Homo sapiens ALKBH1 (Nucleic acid dioxygenase ALKBH1)

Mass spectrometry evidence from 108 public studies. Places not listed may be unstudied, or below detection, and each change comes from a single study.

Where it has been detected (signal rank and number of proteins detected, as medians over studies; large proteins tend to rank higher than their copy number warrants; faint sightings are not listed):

* HUVEC-CS cells  #1600 of 5900 (1 study)
* MM6 cells  #2600 of 5900 (1 study)
* Mono-Mac-6 cells  #2600 of 6000 (1 study)
* PL-21 cells  #2600 of 5700 (1 study)
* EOL-1 cells  #2700 of 5900 (1 study)
* U-937 cells  #3000 of 5800 (1 study)
* OCI-AML5 cells  #3100 of 5900 (1 study)
* OCI-AML3 cells  #3100 of 6000 (1 study)
* Jurkat cells  #3500 of 7500 (2 studies, 1600 to 5400)
* trophectoderm-like cells  #3800 of 8600 (1 study)
* ME-1 cells  #3200 of 5800 (1 study)
* lymphoma cell lines  #4400 of 9100 (1 study)
* SIG-M5 cells  #3500 of 5800 (1 study)
* Flp-In T-REx 293 cells  #4400 of 8300 (1 study)
* soleus muscle  #3800 of 5800 (1 study)
* KBM-7 cells  #4400 of 7500 (1 study)
* HCT116 cells  #4500 of 7900 (8 studies, middle half 4200 to 5100)
* RS4;11 cells  #3900 of 5800 (1 study)
* SKM-1 cells  #4000 of 6000 (1 study)
* pluripotent stem cells  #3900 of 5600 (1 study)
* TEX cells  #4300 of 6800 (1 study)
* induced hepatocytes  #4000 of 5900 (1 study)
* K562 cells  #4400 of 7100 (4 studies, 4400 to 5300)
* HEK293T cells  #4500 of 7200 (10 studies, middle half 3600 to 4800)
* Huh7 cells  #5000 of 8700 (4 studies, 1500 to 6200)
* A549 cells  #4900 of 8000 (3 studies, 4400 to 5600)
* induced pluripotent stem cells  #4800 of 7900 (6 studies, 3000 to 6100)
* HUVEC  #4400 of 6500 (1 study)
* SK-MEL-2 cells  #4400 of 6600 (1 study)
* PSN1 cells  #5200 of 8900 (1 study)
* CD4+ T cells  #4900 of 7700 (1 study)
* HepG2 cells  #4900 of 7800 (4 studies, 3800 to 5500)
* iPSC-derived cardiomyocytes  #5900 of 11000 (1 study)
* MCF7 cells  #5200 of 8300 (3 studies, 5100 to 5800)
* HFFF2 cells (Homo sapiens with Human betaherpesvirus 5)  #4700 of 6800 (1 study)
* JJN-3 cells  #5300 of 8400 (1 study)
* MCF7 and T47D cells  #5000 of 7400 (1 study)
* A2780 cells  #5100 of 7600 (2 studies, 4900 to 5400)
* SW620 cells  #5000 of 7200 (1 study)
* PANC-1 cells  #5500 of 8600 (1 study)
* BE(2)-C cells  #5100 of 7400 (1 study)
* HMC3 cells  #5400 of 8100 (2 studies)
* HEK293 cells  #5800 of 9000 (4 studies, 5600 to 6400)
* SW480 cells  #5600 of 8500 (1 study)
* RC-K8 cells  #5400 of 7800 (1 study)
* MIA PaCa-2 cells  #5700 of 8600 (1 study)
* T-REx-293 cells  #5800 of 8900 (1 study)
* KYSE-270 cells  #5600 of 8300 (1 study)
* MEL202 R625G-DEG cells  #5500 of 7900 (1 study)
* 1321N1 cells  #6700 of 11000 (1 study)
* aortic endothelial cells  #6000 of 8600 (1 study)
* A549 cells (Homo sapiens with Influenza A virus)  #6100 of 8800 (2 studies, 5800 to 6300)
* A375 cells  #6200 of 9000 (1 study)
* LS180 cells  #6800 of 11000 (1 study)
* foreskin fibroblasts  #6200 of 9000 (1 study)

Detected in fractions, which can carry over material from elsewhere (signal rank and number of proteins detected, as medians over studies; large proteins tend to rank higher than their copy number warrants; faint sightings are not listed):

* HEK293T cells, REEP5-positive ER membrane vesicles  #550 of 3700 (1 study)
* IMR-90 cells, soluble fraction  #1600 of 7100 (1 study)

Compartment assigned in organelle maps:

* mitochondrion  Flp-In 293 cells, HEK293 cells
* cytosol, including cytoskeleton (UniProt gives nucleus and mitochondrion)  HCC827 cells, NCI-H322 cells

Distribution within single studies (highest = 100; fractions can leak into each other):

* biliary tract cancer cell lines 100, autonomic ganglia cancer cell lines 66, bone cancer cell lines 59, upper aerodigestive tract cancer cell lines 59, down to kidney cancer cell lines 31
* LCC2 cells 100, MCF7 cells 75, HCC1937 cells 74, BT-549 cells 69, down to HCC1569 cells 57
* MDA-MB-453 cells 100, BT-549 cells 77, MDA-MB-231 cells 72, SUM185PE cells 71, down to MDA-MB-468 cells 31
* TANOUE cells 100, MN-60 cells 82, NALM-16 cells 73, A3 cells 64, down to RPMI-8402 cells 33
* fractions of HEK293T cells: REEP5-positive ER membrane vesicles 100, microsomes 13, whole 9

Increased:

* adrenocortical tumour vs normal adrenal tissue [adrenal gland tissue from children]: 1.5× (n=32)
* EBV infection (2 days) vs uninfected [primary B cells isolated from human peripheral blood and cultured]: 2× (n=3)
* EBV infection (4 days) vs uninfected [primary B cells isolated from human peripheral blood and cultured]: 2.6× (n=3)
* EBV infection (7 days) vs uninfected [primary B cells isolated from human peripheral blood and cultured]: 2.1× (n=3)
* EBV infection (14 days) vs uninfected [primary B cells isolated from human peripheral blood and cultured]: 2× (n=3)
* EBV infection (28 days) vs uninfected [primary B cells isolated from human peripheral blood and cultured]: 1.8× (n=3)
* BRG1 knockout after 8 months vs early time point [human HCT116 colorectal cancer cells]: 1.4× (n=2)
* E326K GCase overexpression vs empty vector [human Flp-In T-REx HEK293 cells inducibly expressing V5-FLAG-tagged GCase or empty vector]: 1.5× (n=2)
* MFN2-FLAG re-expression vs MFN2 knockout [human HEK293 cells]: 1.9× (n=5)
* narciclasine (24 h) vs DMSO [human HMC3 microglial cells]: 1.5× (n=3)
* iPSC 201B7 vs parental dermal fibroblasts [human induced pluripotent stem cells 201B7 vs human dermal fibroblasts HDF1388 in culture]: quantified only in iPSC (n=3)
* chronic BRAF-inhibitor resistant vs parental, both DMSO-treated [human K029A melanoma cells]: 1.5× (n=3)
* imatinib-resistant ImR vs parental K562, both drug-free [human K562 chronic myeloid leukemia cells and their imatinib-resistant derivative ImR]: 1.5× (n=4)
* MPP8 knockout vs non-targeting control [human SK-N-BE2 neuroblastoma cells expressing Cas9]: quantified only in MPP8 knockout (n=3)
* temozolomide for 6 days vs untreated [human U251 glioblastoma cells under continuous temozolomide treatment]: 1.8× (n=5)

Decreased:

* 3D culture vs 2D adherent culture, control shGFP cells [human A673 Ewing sarcoma cells]: 1.4× (n=3)
* IMT1 (96 h) vs untreated [cultured human cancer cells]: 1.5× (n=5)
* Torin vs DMSO [cultured human cells (FamC set)]: 1.3× (n=4)
* embryoid bodies vs iPSCs [embryoid bodies differentiated from human hi12 iPSCs vs human hi12 induced pluripotent stem cells]: 1.6× (n=3)
* embryoid body differentiation vs undifferentiated stem cells [embryoid bodies differentiated from human HS980 embryonic stem cells vs human HS980 embryonic stem cells]: 1.4× (n=3)
* MFN2 knockout vs wild type [human HEK293 cells]: 1.7× (n=5)
* COX6B1 knockout vs wild type [human HEK293 cells]: 2.5× (n=3)
* doxycycline-induced SPG7 E409Q vs uninduced (DMSO) [human HEK cells with inducible His-tagged SPG7]: 1.9× (n=5)
* chronic heat stress 39 °C for 4 days vs 37 °C, wild type [human HEK293T cells]: 1.9× (n=3)
* chronic heat stress 39 °C for 4 days vs 37 °C, Hsp90α knockout [human HEK293T cells]: 2.2× (n=3)
* chronic heat stress 39 °C for 1 day vs 37 °C, Hsp90β knockout [human HEK293T cells]: 1.7× (n=3)
* chronic heat stress 39 °C for 4 days vs 37 °C, Hsp90β knockout [human HEK293T cells]: 2.3× (n=3)
* hydrogen peroxide (2 h, lysed 24 h later) vs untreated [proliferative early-passage human IMR90 lung fibroblasts]: quantified only in untreated (n=3)
* induced hepatocytes vs iPSCs, both control [induced hepatocytes differentiated from human iPSCs in culture vs human induced pluripotent stem cells]: 1.8× (n=5)
* day 1 vs day 0 of neuronal differentiation [H9 human embryonic stem cells differentiating into induced neurons by NGN2 induction]: 3× (n=2)
* day 2 vs day 0 of neuronal differentiation [H9 human embryonic stem cells differentiating into induced neurons by NGN2 induction]: 3.4× (n=2)
* day 4 vs day 0 of neuronal differentiation [H9 human embryonic stem cells differentiating into induced neurons by NGN2 induction]: 4.2× (n=2)
* day 6 vs day 0 of neuronal differentiation [H9 human embryonic stem cells differentiating into induced neurons by NGN2 induction]: 6.9× (n=2)
* day 12 vs day 0 of neuronal differentiation [H9 human embryonic stem cells differentiating into induced neurons by NGN2 induction]: 4.6× (n=2)
* day 7 of neuronal induction vs undifferentiated iPSCs [human iPSC-derived cells carrying doxycycline-inducible NGN2, cultured feeder-free]: 2.3× (n=3)
* day 14 of neuronal induction vs undifferentiated iPSCs [human iPSC-derived cells carrying doxycycline-inducible NGN2, cultured feeder-free]: 2.1× (n=3)
* day 17 of differentiation vs day 0 [human induced pluripotent stem cells differentiated into keratinocytes in culture]: 3× (n=5)
* compound T (48 h) vs DMSO [human LNCaP cells]: 1.6× (n=3)
* IFN-γ (48 h) vs no IFN-γ, both with negative control siRNA [human NCI-H1944 lung adenocarcinoma cells]: 1.5× (n=3)
* DOT1L inhibitor plus EZH2 inhibitor vs DMSO [human OCI-Ly18 diffuse large B cell lymphoma cells]: 1.5× (n=4)
* RMC-7977 (168 h) vs DMSO [human PANC-1 pancreatic cancer cells]: 1.7× (n=3)
* sotorasib plus JWJ-01-306 vs sotorasib alone (5 days) [human pancreatic ductal adenocarcinoma cells]: 1.8× (n=3)
* compound T (48 h) vs DMSO [human PC3 cells]: 2.3× (n=3)
* day 3 vs day 0 of neuronal induction, 2D culture [human ReNcell neural stem cells differentiated into neurons]: 2.1× (n=2)
* day 8 vs day 0 of neuronal induction, 2D culture [human ReNcell neural stem cells differentiated into neurons]: 2.5× (n=2)
* day 18 vs day 0 of neuronal induction, 2D culture [human ReNcell neural stem cells differentiated into neurons]: 2.4× (n=2)
* 10 µM TBBPA vs DMSO (8 days) [in vitro differentiated human SGBS adipocytes]: 2× (n=4)
* 10 µM TBBPS vs DMSO (8 days) [in vitro differentiated human SGBS adipocytes]: 1.7× (n=4)
* 10 µM TCBPA vs DMSO (8 days) [in vitro differentiated human SGBS adipocytes]: 1.7× (n=4)
* retinoic acid then retinoic acid plus TPA in 10% FBS for 6 days vs undifferentiated [human SH-SY5Y neuroblastoma cells]: 1.9× (n=3)

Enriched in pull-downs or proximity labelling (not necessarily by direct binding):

* anti-SSBP1 antibody vs control IgG [antibody-guided proximity-labeling pull-downs from human HEK293T cells]: quantified only in SSBP1 antibody (n=3)
* NDUFAB1-FLAG pull-down vs wild-type control pull-down [anti-FLAG pull-downs from human HEK293T cells]: quantified only in NDUFAB1-FLAG (n=3)
* lysosomal APEX2 (LAMP1) vs cytosolic APEX2 (NES) [streptavidin pull-downs of APEX2-biotinylated proteins from human HEK293T cells]: 4.9× (n=3)